Title: Heat shock 70 kDa protein (HSP70), Glycine max

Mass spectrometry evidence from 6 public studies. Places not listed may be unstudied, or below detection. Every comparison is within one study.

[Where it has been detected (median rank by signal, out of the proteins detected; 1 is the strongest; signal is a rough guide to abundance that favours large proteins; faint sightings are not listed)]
- alternative protein food | #270 of 4300 (1 study)
- seed | #290 of 3500 (1 study)
- tofu | #190 of 1300 (1 study)
- root | #590 of 5500 (1 study)
- radicle | #900 of 3100 (1 study)
- leaf | #560 of 850 (1 study)

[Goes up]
- roots including hypocotyl of 4-day-old soybean seedlings, cultivar Enrei | flooding (2 days) vs non-flooded, in wild type | 1.5× (n=3)
- roots including hypocotyl of 4-day-old soybean seedlings, flooding-tolerant mutant line | flooding (2 days) vs non-flooded, in mutant line | 1.5× (n=3)